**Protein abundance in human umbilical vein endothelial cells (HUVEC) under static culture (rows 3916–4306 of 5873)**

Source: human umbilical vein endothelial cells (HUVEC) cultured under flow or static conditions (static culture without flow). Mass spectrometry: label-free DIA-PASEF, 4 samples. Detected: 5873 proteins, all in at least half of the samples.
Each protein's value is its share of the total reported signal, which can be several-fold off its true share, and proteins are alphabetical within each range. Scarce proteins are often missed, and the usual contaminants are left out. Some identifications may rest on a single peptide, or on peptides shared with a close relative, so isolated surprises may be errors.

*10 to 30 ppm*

| gene name | description |
| --- | --- |
| ABCB7 | Iron-sulfur clusters transporter ABCB7, mitochondrial |
| ACAP2 | Arf-GAP with coiled-coil, ANK repeat and PH domain-containing protein 2 |
| ACSL1 | Long-chain-fatty-acid--CoA ligase 1 |
| ADGRL2 | Adhesion G protein-coupled receptor L2 |
| AGAP3 | Arf-GAP with GTPase, ANK repeat and PH domain-containing protein 3 |
| AGO3 | Protein argonaute-3 |
| AIF1L | Allograft inflammatory factor 1-like |
| AKT1S1 | Proline-rich AKT1 substrate 1 |
| ALG11 | GDP-Man:Man(3)GlcNAc(2)-PP-Dol alpha-1,2-mannosyltransferase |
| ALG3 | Dol-P-Man:Man(5)GlcNAc(2)-PP-Dol alpha-1,3-mannosyltransferase |
| ALG9 | Alpha-1,2-mannosyltransferase ALG9 |
| ARAF | Serine/threonine-protein kinase A-Raf |
| ARHGAP24 | Rho GTPase-activating protein 24 |
| ARL10 | ADP-ribosylation factor-like protein 10 |
| ARL6IP4 | ADP-ribosylation factor-like protein 6-interacting protein 4 |
| ASH2L | Set1/Ash2 histone methyltransferase complex subunit ASH2 |
| ATG4B | Cysteine protease ATG4B |
| ATP11C | Phospholipid-transporting ATPase IG |
| ATP9A | Probable phospholipid-transporting ATPase IIA |
| ATPAF2 | ATP synthase mitochondrial F1 complex assembly factor 2 |
| ATRIP | ATR-interacting protein |
| ATRX | Transcriptional regulator ATRX |
| AXL | Tyrosine-protein kinase receptor UFO |
| B3GALT6 | Beta-1,3-galactosyltransferase 6 |
| BAG2 | BAG family molecular chaperone regulator 2 |
| BAG5 | BAG family molecular chaperone regulator 5 |
| BAZ2A | Bromodomain adjacent to zinc finger domain protein 2A |
| BCL2L1 | Bcl-2-like protein 1 |
| BID | BH3-interacting domain death agonist |
| BIN3 | Bridging integrator 3 |
| BRD4 | Bromodomain-containing protein 4 |
| BST2 | Bone marrow stromal antigen 2 |
| C1orf122 | Uncharacterized protein C1orf122 |
| C6orf120 | UPF0669 protein C6orf120 |
| CAMSAP2 | Calmodulin-regulated spectrin-associated protein 2 |
| CASP4 | Caspase-4 |
| CASP8 | Caspase-8 |
| CC2D1B | Coiled-coil and C2 domain-containing protein 1B |
| CCDC127 | Coiled-coil domain-containing protein 127 |
| CCDC134 | Coiled-coil domain-containing protein 134 |
| CCDC9 | Coiled-coil domain-containing protein 9 |
| CD200 | OX-2 membrane glycoprotein |
| CD274 | Programmed cell death 1 ligand 1 |
| CDC40 | Pre-mRNA-processing factor 17 |
| CDC42SE2 | CDC42 small effector protein 2 |
| CDK6 | Cyclin-dependent kinase 6 |
| CDR2L | Cerebellar degeneration-related protein 2-like |
| CEP41 | Centrosomal protein of 41 kDa |
| CEP97 | Centrosomal protein of 97 kDa |
| CHAMP1 | Chromosome alignment-maintaining phosphoprotein 1 |
| CHD3 | Chromodomain-helicase-DNA-binding protein 3 |
| CHM | Rab proteins geranylgeranyltransferase component A 1 |
| CHPF2 | Chondroitin sulfate glucuronyltransferase |
| CLDN11 | Claudin-11 |
| CLDND1 | Claudin domain-containing protein 1 |
| CLIP2 | CAP-Gly domain-containing linker protein 2 |
| CLSTN1 | Calsyntenin-1 |
| CNBP | CCHC-type zinc finger nucleic acid binding protein |
| CNOT6L | CCR4-NOT transcription complex subunit 6-like |
| CNOT9 | CCR4-NOT transcription complex subunit 9 |
| COA6 | Cytochrome c oxidase assembly factor 6 homolog |
| COG1 | Conserved oligomeric Golgi complex subunit 1 |
| COG3 | Conserved oligomeric Golgi complex subunit 3 |
| COG4 | Conserved oligomeric Golgi complex subunit 4 |
| COMMD10 | COMM domain-containing protein 10 |
| COX14 | Cytochrome c oxidase assembly protein COX14 |
| CPNE8 | Copine-8 |
| CRELD2 | Protein disulfide isomerase CRELD2 |
| CTIF | CBP80/20-dependent translation initiation factor |
| CTU1 | Cytoplasmic tRNA 2-thiolation protein 1 |
| CUSTOS | Protein CUSTOS |
| CYB561D2 | Transmembrane reductase CYB561D2 |
| CYBRD1 | Plasma membrane ascorbate-dependent reductase CYBRD1 |
| CYP27A1 | Sterol 26-hydroxylase, mitochondrial |
| DBT | Lipoamide acyltransferase component of branched-chain alpha-keto acid dehydrogenase complex, mitochondrial |
| DCTN6 | Dynactin subunit 6 |
| DERPC | Decreased expression in renal and prostate cancer protein |
| DHPS | Deoxyhypusine synthase |
| DHX8 | ATP-dependent RNA helicase DHX8 |
| DIDO1 | Death-inducer obliterator 1 |
| DLGAP4 | Disks large-associated protein 4 |
| DMAC1 | Distal membrane-arm assembly complex protein 1 |
| DNAAF10 | Dynein axonemal assembly factor 10 |
| DNAH10 | Dynein axonemal heavy chain 10 |
| DNAJC2 | DnaJ homolog subfamily C member 2 |
| DNMT1 | DNA (cytosine-5)-methyltransferase 1 |
| DPF2 | Zinc finger protein ubi-d4 |
| DPP4 | Dipeptidyl peptidase 4 |
| E2F4 | Transcription factor E2F4 |
| EARS2 | Nondiscriminating glutamyl-tRNA synthetase EARS2, mitochondrial |
| EFNB1 | Ephrin-B1 |
| EIF2D | Eukaryotic translation initiation factor 2D |
| ELAPOR2 | Endosome/lysosome-associated apoptosis and autophagy regulator family member 2 |
| ENSA | Alpha-endosulfine |
| EP300 | Histone acetyltransferase p300 |
| EPB41L1 | Band 4.1-like protein 1 |
| EPN2 | Epsin-2 |
| ERBIN | Erbin |
| ERF | ETS domain-containing transcription factor ERF |
| ERGIC2 | Endoplasmic reticulum-Golgi intermediate compartment protein 2 |
| ERI1 | 3'-5' exoribonuclease 1 |
| EXOC6B | Exocyst complex component 6B |
| EXTL2 | Exostosin-like 2 |
| FAM168A | Protein FAM168A |
| FARP1 | FERM, ARHGEF and pleckstrin domain-containing protein 1 |
| FARS2 | Phenylalanine--tRNA ligase, mitochondrial |
| FBXL8 | F-box/LRR-repeat protein 8 |
| FCSK | L-fucose kinase |
| FDX2 | Ferredoxin-2, mitochondrial |
| FECH | Ferrochelatase, mitochondrial |
| FGD4 | FYVE, RhoGEF and PH domain-containing protein 4 |
| FKBP15 | FK506-binding protein 15 |
| FLYWCH2 | FLYWCH family member 2 |
| FRG1 | Protein FRG1 |
| FUCA2 | Plasma alpha-L-fucosidase |
| GABARAP | Gamma-aminobutyric acid receptor-associated protein |
| GCAT | 2-amino-3-ketobutyrate coenzyme A ligase, mitochondrial |
| GET1 | Guided entry of tail-anchored proteins factor 1 |
| GFAP | Glial fibrillary acidic protein |
| GGPS1 | Geranylgeranyl pyrophosphate synthase |
| GLA | Alpha-galactosidase A |
| GLE1 | mRNA export factor GLE1 |
| GNPAT | Dihydroxyacetone phosphate acyltransferase |
| GOLPH3L | Golgi phosphoprotein 3-like |
| GOLT1B | Vesicle transport protein GOT1B |
| GOSR1 | Golgi SNAP receptor complex member 1 |
| GPN1 | GPN-loop GTPase 1 |
| GPR107 | Protein GPR107 |
| GPR89A/GPR89B | Golgi pH regulator A |
| GRK5 | G protein-coupled receptor kinase 5 |
| GRK6 | G protein-coupled receptor kinase 6 |
| GSKIP | GSK3B-interacting protein |
| GTF2A2 | Transcription initiation factor IIA subunit 2 |
| GTF2E1 | General transcription factor IIE subunit 1 |
| GTF3C3 | General transcription factor 3C polypeptide 3 |
| GTF3C4 | General transcription factor 3C polypeptide 4 |
| GTPBP6 | Putative GTP-binding protein 6 |
| H2AC21 | Histone H2A type 2-B |
| HID1 | Protein HID1 |
| HPF1 | Histone PARylation factor 1 |
| HTT | Huntingtin |
| HVCN1 | Voltage-gated hydrogen channel 1 |
| INTS1 | Integrator complex subunit 1 |
| INTS13 | Integrator complex subunit 13 |
| INTS14 | Integrator complex subunit 14 |
| INTS2 | Integrator complex subunit 2 |
| INTS5 | Integrator complex subunit 5 |
| INTS7 | Integrator complex subunit 7 |
| IPO11 | Importin-11 |
| IPO13 | Importin-13 |
| IQGAP3 | Ras GTPase-activating-like protein IQGAP3 |
| ISG20 | Interferon-stimulated gene 20 kDa protein |
| ITGA10 | Integrin alpha-10 |
| ITPK1 | Inositol-tetrakisphosphate 1-kinase |
| KDM3B | Lysine-specific demethylase 3B |
| KIAA1671 | Uncharacterized protein KIAA1671 |
| KIF4A | Chromosome-associated kinesin KIF4A |
| KLHL4 | Kelch-like protein 4 |
| KRAS | GTPase KRas |
| L3MBTL3 | Lethal(3)malignant brain tumor-like protein 3 |
| LACTB2 | Endoribonuclease LACTB2 |
| LAMB3 | Laminin subunit beta-3 |
| LGALS9 | Galectin-9 |
| LIMD1 | LIM domain-containing protein 1 |
| LLPH | Protein LLP homolog |
| LPCAT4 | Lysophospholipid acyltransferase LPCAT4 |
| LPGAT1 | Acyl-CoA:lysophosphatidylglycerol acyltransferase 1 |
| LTBP2 | Latent-transforming growth factor beta-binding protein 2 |
| LYRM7 | Complex III assembly factor LYRM7 |
| MAN1A2 | Mannosyl-oligosaccharide 1,2-alpha-mannosidase IB |
| MAN2B2 | Epididymis-specific alpha-mannosidase |
| MAP1LC3A | Microtubule-associated protein 1 light chain 3 alpha |
| MAP2K6 | Dual specificity mitogen-activated protein kinase kinase 6 |
| MAP7D3 | MAP7 domain-containing protein 3 |
| MAPK12 | Mitogen-activated protein kinase 12 |
| MAST4 | Microtubule-associated serine/threonine-protein kinase 4 |
| MBLAC2 | Acyl-coenzyme A thioesterase MBLAC2 |
| ME3 | NADP-dependent malic enzyme, mitochondrial |
| MEF2D | Myocyte-specific enhancer factor 2D |
| MFN1 | Mitofusin-1 |
| Mgu | Uroporphyrinogen-III synthase |
| MICAL2 | [F-actin]-monooxygenase MICAL2 |
| MICALL1 | MICAL-like protein 1 |
| MICU1 | Calcium uptake protein 1, mitochondrial |
| MIER1 | Mesoderm induction early response protein 1 |
| MINPP1 | Multiple inositol polyphosphate phosphatase 1 |
| MLH1 | DNA mismatch repair protein Mlh1 |
| MLIP | Muscular LMNA-interacting protein |
| MORC2 | ATPase MORC2 |
| MPC2 | Mitochondrial pyruvate carrier 2 |
| MRPL30 | Large ribosomal subunit protein uL30m |
| MRPS30 | Large ribosomal subunit protein mL65 |
| MRPS6 | Small ribosomal subunit protein bS6m |
| MSI2 | RNA-binding protein Musashi homolog 2 |
| MSMO1 | Methylsterol monooxygenase 1 |
| MSTO1 | Protein misato homolog 1 |
| MTG1 | Mitochondrial ribosome-associated GTPase 1 |
| MTIF2 | Translation initiation factor IF-2, mitochondrial |
| MTMR1 | Phosphatidylinositol-3-phosphate phosphatase MTMR1 |
| MTMR12 | Myotubularin-related protein 12 |
| MTPAP | Poly(A) RNA polymerase, mitochondrial |
| NAA30 | N-alpha-acetyltransferase 30 |
| NAA38 | N-alpha-acetyltransferase 38, NatC auxiliary subunit |
| NADK2 | NAD kinase 2, mitochondrial |
| NBEAL2 | Neurobeachin-like protein 2 |
| NCAPG | Condensin complex subunit 3 |
| NCAPH | Condensin complex subunit 2 |
| NDUFA7 | NADH dehydrogenase [ubiquinone] 1 alpha subcomplex subunit 7 |
| NDUFAF4 | NADH dehydrogenase [ubiquinone] 1 alpha subcomplex assembly factor 4 |
| NDUFC2 | NADH dehydrogenase [ubiquinone] 1 subunit C2 |
| NDUFS6 | NADH dehydrogenase [ubiquinone] iron-sulfur protein 6, mitochondrial |
| NELFA | Negative elongation factor A |
| NFYC | Nuclear transcription factor Y subunit gamma |
| NISCH | Nischarin |
| NMNAT1 | Nicotinamide/nicotinic acid mononucleotide adenylyltransferase 1 |
| NOP53 | Ribosome biogenesis protein NOP53 |
| NOP9 | Nucleolar protein 9 |
| NSA2 | Ribosome biogenesis protein NSA2 homolog |
| NT5C | 5'(3')-deoxyribonucleotidase, cytosolic type |
| NT5C3A | Cytosolic 5'-nucleotidase 3A |
| NTAN1 | Protein N-terminal asparagine amidohydrolase |
| NUBP1 | Cytosolic Fe-S cluster assembly factor NUBP1 |
| NUDT19 | Acyl-coenzyme A diphosphatase NUDT19 |
| NUP42 | Nucleoporin NUP42 |
| OAS3 | 2'-5'-oligoadenylate synthase 3 |
| OCRL | Inositol polyphosphate 5-phosphatase OCRL |
| OSBPL3 | Oxysterol-binding protein-related protein 3 |
| OTUD4 | OTU domain-containing protein 4 |
| P2RX4 | P2X purinoceptor 4 |
| PARG | Poly(ADP-ribose) glycohydrolase |
| PARP14 | Protein mono-ADP-ribosyltransferase PARP14 |
| PAXBP1 | PAX3- and PAX7-binding protein 1 |
| PCDHGA7 | Protocadherin gamma-A7 |
| PCYOX1L | Prenylcysteine oxidase 1-like |
| PDE3A | cGMP-inhibited 3',5'-cyclic phosphodiesterase 3A |
| PDF | Peptide deformylase, mitochondrial |
| PDS5A | Sister chromatid cohesion protein PDS5 homolog A |
| PHC2 | Polyhomeotic-like protein 2 |
| PIGU | GPI-anchor transamidase component PIGU |
| PIH1D1 | PIH1 domain-containing protein 1 |
| PIK3C2B | Phosphatidylinositol 4-phosphate 3-kinase C2 domain-containing subunit beta |
| PLEKHA1 | Pleckstrin homology domain-containing family A member 1 |
| PLPP3 | Phospholipid phosphatase 3 |
| PLTP | Phospholipid transfer protein |
| PLXNB2 | Plexin-B2 |
| POLD1 | DNA polymerase delta catalytic subunit |
| POLR1D | DNA-directed RNA polymerases I and III subunit RPAC2 |
| POLR1G | DNA-directed RNA polymerase I subunit RPA34 |
| POLR2C | DNA-directed RNA polymerase II subunit RPB3 |
| POLR2J/POLR2J2/POLR2J3 | DNA-directed RNA polymerase II subunit RPB11-a |
| POLR2M | DNA-directed RNA polymerase II subunit GRINL1A |
| POLR3F | DNA-directed RNA polymerase III subunit RPC6 |
| POM121C/POM121 | Nuclear envelope pore membrane protein POM 121C |
| PPIG | Peptidyl-prolyl cis-trans isomerase G |
| PPIL3 | Peptidyl-prolyl cis-trans isomerase-like 3 |
| PPM1B | Protein phosphatase 1B |
| PPP1R16B | Protein phosphatase 1 regulatory inhibitor subunit 16B |
| PPP1R21 | Protein phosphatase 1 regulatory subunit 21 |
| PREX2 | Phosphatidylinositol 3,4,5-trisphosphate-dependent Rac exchanger 2 protein |
| PTBP3 | Polypyrimidine tract-binding protein 3 |
| PTDSS2 | Phosphatidylserine synthase 2 |
| PTGR3 | Prostaglandin reductase 3 |
| PTPRA | Receptor-type tyrosine-protein phosphatase alpha |
| PTPRF | Receptor-type tyrosine-protein phosphatase F |
| PYCR3 | Pyrroline-5-carboxylate reductase 3 |
| RAB29 | Ras-related protein Rab-7L1 |
| RAB3B | Ras-related protein Rab-3B |
| RAB6B | Ras-related protein Rab-6B |
| RACGAP1 | Rac GTPase-activating protein 1 |
| RANBP9 | Ran-binding protein 9 |
| RAPGEF2 | Rap guanine nucleotide exchange factor 2 |
| RARS2 | Probable arginine--tRNA ligase, mitochondrial |
| RASA3 | Ras GTPase-activating protein 3 |
| RBM12B | RNA-binding protein 12B |
| RBMXL1 | RNA binding motif protein, X-linked-like-1 |
| RCOR1 | REST corepressor 1 |
| RELCH | RAB11-binding protein RELCH |
| REPS1 | RalBP1-associated Eps domain-containing protein 1 |
| RHOT1 | Mitochondrial Rho GTPase 1 |
| RIN2 | Ras and Rab interactor 2 |
| RIPK2 | Receptor-interacting serine/threonine-protein kinase 2 |
| RNF185 | E3 ubiquitin-protein ligase RNF185 |
| RP9 | Retinitis pigmentosa 9 protein |
| RPAP3 | RNA polymerase II-associated protein 3 |
| RPF1 | Ribosome production factor 1 |
| RPIA | Ribose-5-phosphate isomerase |
| RPP38 | Ribonuclease P protein subunit p38 |
| RPUSD2 | Pseudouridylate synthase RPUSD2 |
| RRP1 | Ribosomal RNA processing protein 1 homolog A |
| RRP7A | Ribosomal RNA-processing protein 7 homolog A |
| RSRC1 | Serine/Arginine-related protein 53 |
| SACS | Sacsin |
| SBF1 | Myotubularin-related protein 5 |
| SCO1 | Protein SCO1 homolog, mitochondrial |
| SDAD1 | Protein SDA1 homolog |
| SERPINF1 | Pigment epithelium-derived factor |
| SERPING1 | Plasma protease C1 inhibitor |
| SH3D19 | SH3 domain-containing protein 19 |
| SHE | SH2 domain-containing adapter protein E |
| SHTN1 | Shootin-1 |
| SIRT2 | NAD-dependent protein deacetylase sirtuin-2 |
| SLC27A1 | Long-chain fatty acid transport protein 1 |
| SLC35F2 | Solute carrier family 35 member F2 |
| SLC38A10 | Solute carrier family 38 member 10 |
| SLC39A10 | Zinc transporter ZIP10 |
| SLC52A2 | Solute carrier family 52, riboflavin transporter, member 2 |
| SLFN11 | Schlafen family member 11 |
| SNRNP27 | U4/U6.U5 small nuclear ribonucleoprotein 27 kDa protein |
| SNX7 | Sorting nexin-7 |
| SPATS2 | Spermatogenesis-associated serine-rich protein 2 |
| SPATS2L | SPATS2-like protein |
| STAG1 | Cohesin subunit SA-1 |
| STAMBP | STAM-binding protein |
| STARD13 | StAR-related lipid transfer protein 13 |
| STEAP3 | Metalloreductase STEAP3 |
| STRIP1 | Striatin-interacting protein 1 |
| STX3 | Syntaxin-3 |
| SUOX | Sulfite oxidase, mitochondrial |
| SYAP1 | Synapse-associated protein 1 |
| TAB1 | TGF-beta-activated kinase 1 and MAP3K7-binding protein 1 |
| TACC3 | Transforming acidic coiled-coil-containing protein 3 |
| TANC2 | Protein TANC2 |
| TAOK2 | Serine/threonine-protein kinase TAO2 |
| TBC1D10B | TBC1 domain family member 10B |
| TBC1D2B | TBC1 domain family member 2B |
| TBX22 | T-box transcription factor TBX22 |
| TECPR2 | Tectonin beta-propeller repeat-containing protein 2 |
| TFCP2 | Alpha-globin transcription factor CP2 |
| THG1L | Probable tRNA(His) guanylyltransferase |
| TIA1 | Cytotoxic granule associated RNA binding protein TIA1 |
| TIMM29 | Mitochondrial import inner membrane translocase subunit Tim29 |
| TIMP1 | Metalloproteinase inhibitor 1 |
| TK2 | Thymidine kinase 2, mitochondrial |
| TLK2/TLK1 | Serine/threonine-protein kinase tousled-like 2 |
| TM7SF2 | Delta(14)-sterol reductase TM7SF2 |
| TMA16 | Translation machinery-associated protein 16 |
| TMBIM6 | Bax inhibitor 1 |
| TMCC3 | Transmembrane and coiled-coil domain protein 3 |
| TMED8 | Protein TMED8 |
| TMEM120A | Transmembrane protein 120A |
| TMEM126A | Transmembrane protein 126A |
| TMEM201 | Transmembrane protein 201 |
| TMEM209 | Transmembrane protein 209 |
| TMEM237 | Transmembrane protein 237 |
| TMF1 | TATA element modulatory factor |
| TOR4A | Torsin-4A |
| TRABD | TraB domain-containing protein |
| TRAPPC12 | Trafficking protein particle complex subunit 12 |
| TRAPPC6B | Trafficking protein particle complex subunit 6B |
| TRAPPC8 | Trafficking protein particle complex subunit 8 |
| TRIAP1 | TP53-regulated inhibitor of apoptosis 1 |
| TRIM32 | E3 ubiquitin-protein ligase TRIM32 |
| TRIM4 | E3 ubiquitin-protein ligase TRIM4 |
| TRIP4 | Activating signal cointegrator 1 |
| TRMT5 | tRNA (guanine(37)-N(1))-methyltransferase |
| TSPAN3 | Tetraspanin-3 |
| TSPAN9 | Tetraspanin-9 |
| TTC27 | Tetratricopeptide repeat protein 27 |
| TTC38 | Tetratricopeptide repeat protein 38 |
| TTI1 | TELO2-interacting protein 1 homolog |
| TXNDC15 | Thioredoxin domain-containing protein 15 |
| UBAC1 | Ubiquitin-associated domain-containing protein 1 |
| UBE2Q1 | Ubiquitin-conjugating enzyme E2 Q1 |
| UBL5 | Ubiquitin-like protein 5 |
| UBR5 | E3 ubiquitin-protein ligase UBR5 |
| UBXN4 | UBX domain-containing protein 4 |
| UBXN6 | UBX domain-containing protein 6 |
| UEVLD | Ubiquitin-conjugating enzyme E2 variant 3 |
| URB2 | Unhealthy ribosome biogenesis protein 2 homolog |
| USP11 | Ubiquitin carboxyl-terminal hydrolase 11 |
| USP8 | Ubiquitin carboxyl-terminal hydrolase 8 |
| UTP6 | U3 small nucleolar RNA-associated protein 6 homolog |
| UXS1 | UDP-glucuronic acid decarboxylase 1 |
| VPS51 | Vacuolar protein sorting-associated protein 51 homolog |
| VTI1A | Vesicle transport through interaction with t-SNAREs homolog 1A |
| WDR37 | WD repeat-containing protein 37 |
| WDR4 | tRNA (guanine-N(7)-)-methyltransferase non-catalytic subunit WDR4 |
| WDR46 | WD repeat-containing protein 46 |
| WDR75 | WD repeat-containing protein 75 |
| WFS1 | Wolframin |
| WIPF2 | WAS/WASL-interacting protein family member 2 |
| XRN1 | 5'-3' exoribonuclease 1 |
| YIPF6 | Protein YIPF6 |
| ZBTB8OS | Protein archease |
| ZC3H11A | Zinc finger CCCH domain-containing protein 11A |
| ZC3HAV1L | Zinc finger CCCH-type antiviral protein 1-like |
| ZFP36L2 | mRNA decay activator protein ZFP36L2 |
| ZNF22 | Zinc finger protein 22 |
| ZNF512 | Zinc finger protein 512 |
| ZNF512B | Zinc finger protein 512B |
| ZNF618 | Zinc finger protein 618 |